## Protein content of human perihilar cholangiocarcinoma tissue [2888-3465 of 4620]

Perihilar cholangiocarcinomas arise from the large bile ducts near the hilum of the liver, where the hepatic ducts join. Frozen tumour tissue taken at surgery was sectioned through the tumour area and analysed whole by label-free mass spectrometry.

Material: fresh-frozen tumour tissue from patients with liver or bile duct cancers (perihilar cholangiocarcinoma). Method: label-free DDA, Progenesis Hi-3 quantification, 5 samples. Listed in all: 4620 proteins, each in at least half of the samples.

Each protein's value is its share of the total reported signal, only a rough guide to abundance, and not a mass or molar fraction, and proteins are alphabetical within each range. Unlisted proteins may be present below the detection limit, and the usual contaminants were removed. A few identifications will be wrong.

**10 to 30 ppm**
gene_name	description
AAAS	Aladin
ABCB11	Bile salt export pump
ABCC4	ATP-binding cassette sub-family C member 4
ABCD1	ATP-binding cassette sub-family D member 1
ACAD11	Acyl-CoA dehydrogenase family member 11
ACOX2	Peroxisomal acyl-coenzyme A oxidase 2
ACSM2B	Acyl-coenzyme A synthetase ACSM2B, mitochondrial
ACSS1	Acetyl-coenzyme A synthetase 2-like, mitochondrial
ACTL6A	Actin-like protein 6A
ADH1A	Alcohol dehydrogenase 1A
ADH6	Alcohol dehydrogenase 6
AGO2	Protein argonaute-2
AGPAT2	1-acyl-sn-glycerol-3-phosphate acyltransferase beta
AIP	AH receptor-interacting protein
AKR1C4	Aldo-keto reductase family 1 member C4
ALPL	Alkaline phosphatase, tissue-nonspecific isozyme
ANGPTL2	Angiopoietin-related protein 2
ANK3	Ankyrin-3
ANKFY1	Rabankyrin-5
ANTXR1	Anthrax toxin receptor 1
APBB1IP	Amyloid beta A4 precursor protein-binding family B member 1-interacting protein
APPL1	DCC-interacting protein 13-alpha
ARHGEF2	Rho guanine nucleotide exchange factor 2
ARSL	Arylsulfatase L
ASGR1	Asialoglycoprotein receptor 1
ATG3	Ubiquitin-like-conjugating enzyme ATG3
ATG9A	Autophagy-related protein 9A
ATP6V0A2	V-type proton ATPase 116 kDa subunit a 2
ATRN	Attractin
B3GALT5	Beta-1,3-galactosyltransferase 5
BACC1	BPTF-associated chromatin complex component 1
BAD	Bcl2-associated agonist of cell death
BCAT2	Branched-chain-amino-acid aminotransferase, mitochondrial
BID	BH3-interacting domain death agonist
BIN1	Myc box-dependent-interacting protein 1
BLMH	Bleomycin hydrolase
BRD4	Bromodomain-containing protein 4
BTN3A3	Butyrophilin subfamily 3 member A3
C19orf25	UPF0449 protein C19orf25
CAB39	Calcium-binding protein 39
CAD	Multifunctional protein CAD
CAMLG	Guided entry of tail-anchored proteins factor CAMLG
CAPS	Calcyphosin
CARD19	Caspase recruitment domain-containing protein 19
CCDC22	Coiled-coil domain-containing protein 22
CD200	OX-2 membrane glycoprotein
CD38	ADP-ribosyl cyclase/cyclic ADP-ribose hydrolase 1
CDH11	Cadherin-11
CDH3	Cadherin-3
CDH6	Cadherin-6
CERS6	Ceramide synthase 6
CHLSN	Protein cholesin
CLCN7	H(+)/Cl(-) exchange transporter 7
CLIC4	Chloride intracellular channel protein 4
CLSTN1	Calsyntenin-1
COG1	Conserved oligomeric Golgi complex subunit 1
COMP	Cartilage oligomeric matrix protein
COPS2	COP9 signalosome complex subunit 2
COPS3	COP9 signalosome complex subunit 3
COPS8	COP9 signalosome complex subunit 8
CPB2	Carboxypeptidase B2
CPPED1	Serine/threonine-protein phosphatase CPPED1
CPQ	Carboxypeptidase Q
CPSF2	Cleavage and polyadenylation specificity factor subunit 2
CRK	Adapter molecule crk
CSDE1	Cold shock domain-containing protein E1
CSNK1A1	Casein kinase I isoform alpha
CSTF3	Cleavage stimulation factor subunit 3
CTBP2	C-terminal-binding protein 2
CUL3	Cullin-3
CUL4B	Cullin-4B
CYP7B1	Cytochrome P450 7B1
DCAKD	Dephospho-CoA kinase domain-containing protein
DDX23	Probable ATP-dependent RNA helicase DDX23
DDX42	ATP-dependent RNA helicase DDX42
DHRSX	Polyprenol dehydrogenase
DIPK2A	Divergent protein kinase domain 2A
DMBT1	Scavenger receptor cysteine-rich domain-containing protein DMBT1
DNAJA4	DnaJ homolog subfamily A member 4
DNAJB2	DnaJ homolog subfamily B member 2
DNASE2	Deoxyribonuclease-2-alpha
DRAP1	Dr1-associated corepressor
DTX3L	E3 ubiquitin-protein ligase DTX3L
EBNA1BP2	Probable rRNA-processing protein EBP2
ECPAS	Proteasome adapter and scaffold protein ECM29
EDC4	Enhancer of mRNA-decapping protein 4
EDEM3	ER degradation-enhancing alpha-mannosidase-like protein 3
EIF2A	Eukaryotic translation initiation factor 2A
EIF2B1	Translation initiation factor eIF2B subunit alpha
EIF2B4	Translation initiation factor eIF2B subunit delta
EIF5B	Eukaryotic translation initiation factor 5B
EMG1	Ribosomal RNA small subunit methyltransferase NEP1
EML2	Echinoderm microtubule-associated protein-like 2
EPB41L3	Band 4.1-like protein 3
EPB42	Protein 4.2
EPHA2	Ephrin type-A receptor 2
EPHB4	Ephrin type-B receptor 4
EPN1	Epsin-1
EPN2	Epsin-2
EPS15L1	Epidermal growth factor receptor substrate 15-like 1
ESD	S-formylglutathione hydrolase
EXOC2	Exocyst complex component 2
EXOC3	Exocyst complex component 3
EXOSC2	Exosome complex component RRP4
FAM174A	Membrane protein FAM174A
FAM8A1	Protein FAM8A1
FARP1	FERM, ARHGEF and pleckstrin domain-containing protein 1
FARS2	Phenylalanine--tRNA ligase, mitochondrial
FCAR	Immunoglobulin alpha Fc receptor
FCN1	Ficolin-1
FDPS	Farnesyl pyrophosphate synthase
FKBP5	Peptidyl-prolyl cis-trans isomerase FKBP5
FKBP7	Peptidyl-prolyl cis-trans isomerase FKBP7
FMO4	Dimethylaniline monooxygenase [N-oxide-forming] 4
FN3K	Fructosamine-3-kinase
FUBP3	Far upstream element-binding protein 3
FUT2	Galactoside alpha-(1,2)-fucosyltransferase 2
G3BP2	Ras GTPase-activating protein-binding protein 2
GALC	Galactocerebrosidase
GALE	UDP-glucose 4-epimerase
GALM	Galactose mutarotase
GALNT12	Polypeptide N-acetylgalactosaminyltransferase 12
GALNT6	Polypeptide N-acetylgalactosaminyltransferase 6
GBE1	1,4-alpha-glucan-branching enzyme
GBP2	Guanylate-binding protein 2
GDAP1	Ganglioside-induced differentiation-associated protein 1
GGCT	Gamma-glutamylcyclotransferase
GIMAP4	GTPase IMAP family member 4
GIMAP5	GTPase IMAP family member 5
GK	Glycerol kinase
GLMP	Glycosylated lysosomal membrane protein
GMFG	Glia maturation factor gamma
GNAO1	Guanine nucleotide-binding protein G(o) subunit alpha
GPR180	Integral membrane protein GPR180
GRAMD4	GRAM domain-containing protein 4
GRPEL1	GrpE protein homolog 1, mitochondrial
GSDMD	Gasdermin-D
GSPT1	Eukaryotic peptide chain release factor GTP-binding subunit ERF3A
GSTM4	Glutathione S-transferase Mu 4
GYG1	Glycogenin-1
H1-1	Histone H1.1
HCK	Tyrosine-protein kinase HCK
HFE	Hereditary hemochromatosis protein
HID1	Protein HID1
HLA-C	HLA class I histocompatibility antigen, C alpha chain
HOOK3	Protein Hook homolog 3
HSPA12A	Heat shock 70 kDa protein 12A
HSPB6	Heat shock protein beta-6
HTATSF1	17S U2 SnRNP complex component HTATSF1
HVCN1	Voltage-gated hydrogen channel 1
ICMT	Protein-S-isoprenylcysteine O-methyltransferase
IGBP1	Immunoglobulin-binding protein 1
IL18	Interleukin-18
INPP5A	Inositol polyphosphate-5-phosphatase A
INSR	Insulin receptor
ITPR1	Inositol 1,4,5-trisphosphate-gated calcium channel ITPR1
KPNA2	Importin subunit alpha-1
LAMC3	Laminin subunit gamma-3
LARP1	La-related protein 1
LARP4B	La-related protein 4B
LMCD1	LIM and cysteine-rich domains protein 1
LOXL2	Lysyl oxidase homolog 2
LPXN	Leupaxin
LRRC1	Leucine-rich repeat-containing protein 1
LTBP1	Latent-transforming growth factor beta-binding protein 1
LYPLAL1	Lysophospholipase-like protein 1
MACROH2A2	Core histone macro-H2A.2
MAP1B	Microtubule-associated protein 1B
MAPRE2	Microtubule-associated protein RP/EB family member 2
MCEE	Methylmalonyl-CoA epimerase, mitochondrial
MCTS1	Malignant T-cell-amplified sequence 1
MET	Hepatocyte growth factor receptor
MICALL2	MICAL-like protein 2
MOSPD2	Motile sperm domain-containing protein 2
MOV10	Helicase MOV-10
MPRIP	Myosin phosphatase Rho-interacting protein
MRPL55	Large ribosomal subunit protein mL55
MRPS25	Small ribosomal subunit protein mS25
MRPS33	Small ribosomal subunit protein mS33
MTHFD2	Bifunctional methylenetetrahydrofolate dehydrogenase/cyclohydrolase, mitochondrial
MTOR	Serine/threonine-protein kinase mTOR
MUC16	Mucin-16
MVB12A	Multivesicular body subunit 12A
MYO1G	Unconventional myosin-Ig
NAGLU	Alpha-N-acetylglucosaminidase
NAPEPLD	N-acyl-phosphatidylethanolamine-hydrolyzing phospholipase D
NDC1	Nucleoporin NDC1
NDRG3	Protein NDRG3
NELFA	Negative elongation factor A
NFKB1	Nuclear factor NF-kappa-B p105 subunit
NIT2	Omega-amidase NIT2
NRP2	Neuropilin-2
NUMB	Protein numb homolog
NUP43	Nucleoporin Nup43
NUP85	Nuclear pore complex protein Nup85
NUP88	Nuclear pore complex protein Nup88
P3H3	Prolyl 3-hydroxylase 3
PACSIN3	Protein kinase C and casein kinase substrate in neurons protein 3
PAFAH1B3	Platelet-activating factor acetylhydrolase IB subunit alpha1
PAPSS1	Bifunctional 3'-phosphoadenosine 5'-phosphosulfate synthase 1
PARVG	Gamma-parvin
PDK1	[Pyruvate dehydrogenase (acetyl-transferring)] kinase isozyme 1, mitochondrial
PDZD8	PDZ domain-containing protein 8
PELP1	Proline-, glutamic acid- and leucine-rich protein 1
PFDN1	Prefoldin subunit 1
PFN2	Profilin-2
PIGO	GPI ethanolamine phosphate transferase 3, catalytic subunit
PIH1D1	PIH1 domain-containing protein 1
PIPOX	Peroxisomal sarcosine oxidase
PLEKHA6	Pleckstrin homology domain-containing family A member 6
PLPP3	Phospholipid phosphatase 3
POGLUT3	Protein O-glucosyltransferase 3
POLDIP2	Polymerase delta-interacting protein 2
POLR1B	DNA-directed RNA polymerase I subunit RPA2
POMK	Protein O-mannose kinase
PPP5C	Serine/threonine-protein phosphatase 5
PREP	Prolyl endopeptidase
PRKAB1	5'-AMP-activated protein kinase subunit beta-1
PRKACB	cAMP-dependent protein kinase catalytic subunit beta
PRKCB	Protein kinase C beta type
PRPF40A	Pre-mRNA-processing factor 40 homolog A
PSAP	Prosaposin
PSMF1	Proteasome inhibitor PI31 subunit
PTK2	Focal adhesion kinase 1
PTPN2	Tyrosine-protein phosphatase non-receptor type 2
PTPRA	Receptor-type tyrosine-protein phosphatase alpha
PUM3	Pumilio homolog 3
PYM1	Partner of Y14 and mago
QDPR	Dihydropteridine reductase
RAB12	Ras-related protein Rab-12
RAB3GAP2	Rab3 GTPase-activating protein non-catalytic subunit
RABL3	Rab-like protein 3
RAP2C	Ras-related protein Rap-2c
RDH10	Retinol dehydrogenase 10
REEP3	Receptor expression-enhancing protein 3
REG1A	Lithostathine-1-alpha
RFC4	Replication factor C subunit 4
RGS19	Regulator of G-protein signaling 19
RHBDD2	Rhomboid domain-containing protein 2
RPRD1A	Regulation of nuclear pre-mRNA domain-containing protein 1A
RTN1	Reticulon-1
RTN2	Reticulon-2
S100A1	Protein S100-A1
SAFB2	Scaffold attachment factor B2
SARDH	Sarcosine dehydrogenase, mitochondrial
SARNP	SAP domain-containing ribonucleoprotein
SART1	U4/U6.U5 tri-snRNP-associated protein 1
SART3	Spliceosome associated factor 3, U4/U6 recycling protein
SCFD2	Sec1 family domain-containing protein 2
SCGN	Secretagogin
SDCBP2	Syntenin-2
SEC16A	Protein transport protein Sec16A
SEPTIN8	Septin-8
SERPINE1	Plasminogen activator inhibitor 1
SFRP2	Secreted frizzled-related protein 2
SFT2D3	Vesicle transport protein SFT2C
SFXN5	Sideroflexin-5
SH3GLB2	Endophilin-B2
SLC30A6	Zinc transporter 6
SLC39A4	Zinc transporter ZIP4
SLC4A2	Anion exchange protein 2
SLK	STE20-like serine/threonine-protein kinase
SORL1	Sortilin-related receptor
SPG7	Mitochondrial inner membrane m-AAA protease component paraplegin
SRRM2	Serine/arginine repetitive matrix protein 2
STARD10	START domain-containing protein 10
STAT6	Signal transducer and activator of transcription 6
STK24	Serine/threonine-protein kinase 24
STRA6	Receptor for retinol uptake STRA6
STRN4	Striatin-4
STX10	Syntaxin-10
STX18	Syntaxin-18
SUGT1	Protein SGT1 homolog
SUPT5H	Transcription elongation factor SPT5
SYVN1	E3 ubiquitin-protein ligase synoviolin
TBC1D15	TBC1 domain family member 15
TBC1D9B	TBC1 domain family member 9B
TDRKH	Tudor and KH domain-containing protein
TERF2	Telomeric repeat-binding factor 2
THOC2	THO complex subunit 2
TIMM29	Mitochondrial import inner membrane translocase subunit Tim29
TLR3	Toll-like receptor 3
TMEM259	Membralin
TMEM35B	Transmembrane protein 35B
TMEM87B	Transmembrane protein 87B
TNS2	Tensin-2
TOMM40L	Mitochondrial import receptor subunit TOM40B
TOP2B	DNA topoisomerase 2-beta
TP53I11	Tumor protein p53-inducible protein 11
TRIM29	Tripartite motif-containing protein 29
TRMT10C	tRNA methyltransferase 10 homolog C
TTLL12	Tubulin--tyrosine ligase-like protein 12
TXNDC15	Thioredoxin domain-containing protein 15
U2AF1	Splicing factor U2AF 35 kDa subunit
UBE2J1	Ubiquitin-conjugating enzyme E2 J1
UBE2L6	Ubiquitin/ISG15-conjugating enzyme E2 L6
UBE2M	NEDD8-conjugating enzyme Ubc12
UFD1	Ubiquitin recognition factor in ER-associated degradation protein 1
UGT2A3	UDP-glucuronosyltransferase 2A3
UNC45A	Protein unc-45 homolog A
USE1	Vesicle transport protein USE1
USP9X	Ubiquitin carboxyl-terminal hydrolase 9X
VMA12	Vacuolar ATPase assembly protein VMA12
VPS18	Vacuolar protein sorting-associated protein 18 homolog
VTI1B	Vesicle transport through interaction with t-SNAREs homolog 1B
VWA8	von Willebrand factor A domain-containing protein 8
WASHC5	WASH complex subunit 5
WBP2	WW domain-binding protein 2
XRN2	5'-3' exoribonuclease 2
XXYLT1	Xyloside xylosyltransferase 1
YARS2	Tyrosine--tRNA ligase, mitochondrial
ZC3HAV1	Zinc finger CCCH-type antiviral protein 1
ZFYVE27	Protrudin
ZNF638	Zinc finger protein 638
ZW10	Centromere/kinetochore protein zw10 homolog

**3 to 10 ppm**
gene_name	protein
ABCB4	Phosphatidylcholine translocator ABCB4
ABHD17C	Alpha/beta hydrolase domain-containing protein 17C
ACACA	Acetyl-CoA carboxylase 1
ACE2	Angiotensin-converting enzyme 2
ACHE	Acetylcholinesterase
ACP5	Tartrate-resistant acid phosphatase type 5
ACSF2	Medium-chain acyl-CoA ligase ACSF2, mitochondrial
ACSS2	Acetyl-coenzyme A synthetase, cytoplasmic
ACSS3	Acyl-CoA synthetase short-chain family member 3, mitochondrial
ACTR10	Actin-related protein 10
ADCK5	Uncharacterized aarF domain-containing protein kinase 5
ADGRL2	Adhesion G protein-coupled receptor L2
AKAP1	A-kinase anchor protein 1, mitochondrial
AKR7A2	Aflatoxin B1 aldehyde reductase member 2
ALAD	Delta-aminolevulinic acid dehydratase
ALDH1A3	Retinaldehyde dehydrogenase 3
ANAPC2	Anaphase-promoting complex subunit 2
ANKHD1	Ankyrin repeat and KH domain-containing protein 1
AP1S3	AP-1 complex subunit sigma-3
AP3M1	AP-3 complex subunit mu-1
APOL3	Apolipoprotein L3
APOM	Apolipoprotein M
APPL2	DCC-interacting protein 13-beta
AQR	RNA helicase aquarius
ARFGAP2	ADP-ribosylation factor GTPase-activating protein 2
ARFGEF2	Brefeldin A-inhibited guanine nucleotide-exchange protein 2
ARL15	ADP-ribosylation factor-like protein 15
ATP13A3	Polyamine-transporting ATPase 13A3
B3GNT3	N-acetyllactosaminide beta-1,3-N-acetylglucosaminyltransferase 3
B4GALT3	Beta-1,4-galactosyltransferase 3
B4GALT7	Beta-1,4-galactosyltransferase 7
BAG2	BAG family molecular chaperone regulator 2
BAZ1B	Tyrosine-protein kinase BAZ1B
BDH2	Dehydrogenase/reductase SDR family member 6
C12orf57	Protein C10
C1orf198	Uncharacterized protein C1orf198
C2orf72	Uncharacterized protein C2orf72
CA12	Carbonic anhydrase 12
CAPN6	Calpain-6
CARS2	Probable cysteine--tRNA ligase, mitochondrial
CCAR1	Cell division cycle and apoptosis regulator protein 1
CDC73	Parafibromin
CDV3	Protein CDV3 homolog
CELA3A	Chymotrypsin-like elastase family member 3A
CERT1	Ceramide transfer protein
CFL2	Cofilin-2
CHERP	Calcium homeostasis endoplasmic reticulum protein
CHST4	Carbohydrate sulfotransferase 4
CLGN	Calmegin
CLMN	Calmin
CLPX	ATP-dependent clpX-like chaperone, mitochondrial
CNNM3	Metal transporter CNNM3
CNTN1	Contactin-1
COG3	Conserved oligomeric Golgi complex subunit 3
COPS6	COP9 signalosome complex subunit 6
COPS7A	COP9 signalosome complex subunit 7a
CSGALNACT2	Chondroitin sulfate N-acetylgalactosaminyltransferase 2
CSTF1	Cleavage stimulation factor subunit 1
CTSA	Lysosomal protective protein
CTSS	Cathepsin S
CUL4A	Cullin-4A
CYP3A7	Cytochrome P450 3A7
CYP8B1	7-alpha-hydroxycholest-4-en-3-one 12-alpha-hydroxylase
DCAF8	DDB1- and CUL4-associated factor 8
DGKA	Diacylglycerol kinase alpha
DHX29	ATP-dependent RNA helicase DHX29
DIPK1A	Divergent protein kinase domain 1A
DPYD	Dihydropyrimidine dehydrogenase [NADP(+)]
ECM1	Extracellular matrix protein 1
EIF4B	Eukaryotic translation initiation factor 4B
ELOVL7	Very long chain fatty acid elongase 7
ELP3	Elongator complex protein 3
EMP3	Epithelial membrane protein 3
ENTPD6	Ectonucleoside triphosphate diphosphohydrolase 6
ERAP2	Endoplasmic reticulum aminopeptidase 2
EXOC7	Exocyst complex component 7
EXOSC4	Exosome complex component RRP41
EXTL2	Exostosin-like 2
FA2H	Fatty acid 2-hydroxylase
FAHD2A	Oxaloacetate tautomerase FAHD2A, mitochondrial
FAM114A2	Protein FAM114A2
FAM177A1	Protein FAM177A1
FAM210B	Protein FAM210B, mitochondrial
FBN1	Fibrillin-1
FGL1	Fibrinogen-like protein 1
FKBP15	FK506-binding protein 15
FMO1	Flavin-containing monooxygenase 1
FTSJ3	pre-rRNA 2'-O-ribose RNA methyltransferase FTSJ3
FXR2	RNA-binding protein FXR2
FZD1	Frizzled-1
GALNT10	Polypeptide N-acetylgalactosaminyltransferase 10
GDA	Guanine deaminase
GID8	Glucose-induced degradation protein 8 homolog
GLA	Alpha-galactosidase A
GLYAT	Glycine N-acyltransferase
GPAT4	Glycerol-3-phosphate acyltransferase 4
GPD1	Glycerol-3-phosphate dehydrogenase [NAD(+)], cytoplasmic
GPHN	Gephyrin
GPX2	Glutathione peroxidase 2
H1-2	Histone H1.2
H1-4	Histone H1.4
HAX1	HCLS1-associated protein X-1
HPGD	15-hydroxyprostaglandin dehydrogenase [NAD(+)]
HS1BP3	HCLS1-binding protein 3
IBA57	Iron-sulfur cluster assembly factor IBA57, mitochondrial
IFI35	Interferon-induced 35 kDa protein
INTS2	Integrator complex subunit 2
INTS3	Integrator complex subunit 3
INTS6	Integrator complex subunit 6
ITGA11	Integrin alpha-11
ITPRID2	Protein ITPRID2
IYD	Iodotyrosine deiodinase 1
KCTD14	BTB/POZ domain-containing protein KCTD14
KDM1A	Lysine-specific histone demethylase 1A
KIAA1217	Sickle tail protein homolog
KPNA3	Importin subunit alpha-4
KYNU	Kynureninase
LETMD1	LETM1 domain-containing protein 1
LLGL2	LLGL scribble cell polarity complex component 2
MCM2	DNA replication licensing factor MCM2
MCM6	DNA replication licensing factor MCM6
MCUB	Calcium uniporter regulatory subunit MCUb, mitochondrial
MGAM2	Probable maltase-glucoamylase 2
MGAT4B	Alpha-1,3-mannosyl-glycoprotein 4-beta-N-acetylglucosaminyltransferase B
MMP7	Matrilysin
MMP8	Neutrophil collagenase
MPG	DNA-3-methyladenine glycosylase
MRPS2	Small ribosomal subunit protein uS2m
MRRF	Ribosome-recycling factor, mitochondrial
MST1R	Macrophage-stimulating protein receptor
MTA2	Metastasis-associated protein MTA2
MTHFD1L	Monofunctional C1-tetrahydrofolate synthase, mitochondrial
MTIF2	Translation initiation factor IF-2, mitochondrial
MTREX	Exosome RNA helicase MTR4
MUC4	Mucin-4
MYOZ1	Myozenin-1
MZT2B	Mitotic-spindle organizing protein 2B
NAA15	N-alpha-acetyltransferase 15, NatA auxiliary subunit
NAE1	NEDD8-activating enzyme E1 regulatory subunit
NARS2	Asparaginyl-tRNA synthetase
NCAM1	Neural cell adhesion molecule 1
NCBP2	Nuclear cap-binding protein subunit 2
NCF1B	Putative neutrophil cytosol factor 1B
NEU1	Sialidase-1
NEXN	Nexilin
NFS1	Cysteine desulfurase
NHERF2	Na(+)/H(+) exchange regulatory cofactor NHE-RF2
NHLRC3	NHL repeat-containing protein 3
NIT1	Deaminated glutathione amidase
NPR3	Atrial natriuretic peptide receptor 3
NUDCD2	NudC domain-containing protein 2
NUP50	Nuclear pore complex protein Nup50
OSBPL5	Oxysterol-binding protein-related protein 5
OXSM	3-oxoacyl-[acyl-carrier-protein] synthase, mitochondrial
PAK2	Serine/threonine-protein kinase PAK 2
PAPSS2	Bifunctional 3'-phosphoadenosine 5'-phosphosulfate synthase 2
PBLD	Phenazine biosynthesis-like domain-containing protein
PCYOX1L	Prenylcysteine oxidase 1-like
PDIA2	Protein disulfide-isomerase A2
PDS5A	Sister chromatid cohesion protein PDS5 homolog A
PDZD11	PDZ domain-containing protein 11
PEX11G	Peroxisomal membrane protein 11C
PEX16	Peroxisomal membrane protein PEX16
PGM3	Phosphoacetylglucosamine mutase
PI4KA	Phosphatidylinositol 4-kinase alpha
PKP2	Plakophilin-2
PLBD2	Putative phospholipase B-like 2
PLCB3	1-phosphatidylinositol 4,5-bisphosphate phosphodiesterase beta-3
PLD1	Phospholipase D1
PLEKHF1	Pleckstrin homology domain-containing family F member 1
PLXNA1	Plexin-A1
PNO1	RNA-binding protein PNO1
PPOX	Protoporphyrinogen oxidase
PPP1R9B	Neurabin-2
PPP4C	Serine/threonine-protein phosphatase 4 catalytic subunit
PPP6C	Serine/threonine-protein phosphatase 6 catalytic subunit
PPP6R1	Serine/threonine-protein phosphatase 6 regulatory subunit 1
PRCP	Lysosomal Pro-X carboxypeptidase
PRKCD	Protein kinase C delta type
PRKG1	cGMP-dependent protein kinase 1
PRPF3	U4/U6 small nuclear ribonucleoprotein Prp3
PSME3	Proteasome activator complex subunit 3
PTDSS2	Phosphatidylserine synthase 2
PTP4A1	Protein tyrosine phosphatase type IVA 1
PTPRCAP	Protein tyrosine phosphatase receptor type C-associated protein
PTPRH	Receptor-type tyrosine-protein phosphatase H
RAI14	Ankycorbin
RALGAPB	Ral GTPase-activating protein subunit beta
RBM42	RNA-binding protein 42
RELA	Transcription factor p65
RINT1	RAD50-interacting protein 1
ROCK2	Rho-associated protein kinase 2
RRP9	U3 small nucleolar RNA-interacting protein 2
RTCA	RNA 3'-terminal phosphate cyclase
RTN4IP1	NAD(P)H oxidoreductase RTN4IP1, mitochondrial
SCARB1	Scavenger receptor class B member 1
SCPEP1	Retinoid-inducible serine carboxypeptidase
SERPINA4	Kallistatin
SERPINE2	Glia-derived nexin
SH3BP1	SH3 domain-binding protein 1
SIDT2	SID1 transmembrane family member 2
SIGIRR	Single Ig IL-1-related receptor
SIL1	Nucleotide exchange factor SIL1
SIN3A	Paired amphipathic helix protein Sin3a
SLC25A40	Mitochondrial glutathione transporter SLC25A40
SLC25A44	Solute carrier family 25 member 44
SLC29A1	Equilibrative nucleoside transporter 1
SLC35F6	Solute carrier family 35 member F6
SLC4A4	Electrogenic sodium bicarbonate cotransporter 1
SLC5A1	Sodium/glucose cotransporter 1
SLC7A5	Large neutral amino acids transporter small subunit 1
SLC9A6	Sodium/hydrogen exchanger 6
SLTM	SAFB-like transcription modulator
SMARCD2	SWI/SNF-related matrix-associated actin-dependent regulator of chromatin subfamily D member 2
SNRPF	Small nuclear ribonucleoprotein F
SNTB2	Beta-2-syntrophin
SNX4	Sorting nexin-4
SNX8	Sorting nexin-8
SON	Protein SON
SPAG9	C-Jun-amino-terminal kinase-interacting protein 4
SPP1	Osteopontin
SPPL2A	Signal peptide peptidase-like 2A
SRSF6	Serine/arginine-rich splicing factor 6
STAG1	Cohesin subunit SA-1
STAM2	Signal transducing adapter molecule 2
STK39	STE20/SPS1-related proline-alanine-rich protein kinase
STK4	Serine/threonine-protein kinase 4
SUCLA2	Succinate--CoA ligase [ADP-forming] subunit beta, mitochondrial
SULT1A1	Sulfotransferase 1A1
SYNE1	Nesprin-1
TBC1D17	TBC1 domain family member 17
TCERG1	Transcription elongation regulator 1
TCF25	Ribosome quality control complex subunit TCF25
TFCP2	Alpha-globin transcription factor CP2
TFR2	Transferrin receptor protein 2
THUMPD1	THUMP domain-containing protein 1
TIMM21	Mitochondrial import inner membrane translocase subunit Tim21
TLCD4	TLC domain-containing protein 4
TMA16	Translation machinery-associated protein 16
TMEM30A	Cell cycle control protein 50A
TMEM59	Transmembrane protein 59
TMEM63B	Mechanosensitive cation channel TMEM63B
TMLHE	Trimethyllysine dioxygenase, mitochondrial
TPM2	Tropomyosin beta chain
TPST2	Protein-tyrosine sulfotransferase 2
TTC19	Tetratricopeptide repeat protein 19, mitochondrial
UBAC2	Ubiquitin-associated domain-containing protein 2
UCHL1	Ubiquitin carboxyl-terminal hydrolase isozyme L1
UFC1	Ubiquitin-fold modifier-conjugating enzyme 1
UGT1A8	UDP-glucuronosyltransferase 1A8
UQCC3	Ubiquinol-cytochrome-c reductase complex assembly factor 3
USP33	Ubiquitin carboxyl-terminal hydrolase 33
UTP3	Something about silencing protein 10
VPS16	Vacuolar protein sorting-associated protein 16 homolog
VPS35L	VPS35 endosomal protein-sorting factor-like
VWF	von Willebrand factor
WASL	Actin nucleation-promoting factor WASL
WDR18	WD repeat-containing protein 18
XPNPEP2	Xaa-Pro aminopeptidase 2
XPOT	Exportin-T
YAP1	Transcriptional coactivator YAP1
YTHDF3	YTH domain-containing family protein 3
ZC3H15	Zinc finger CCCH domain-containing protein 15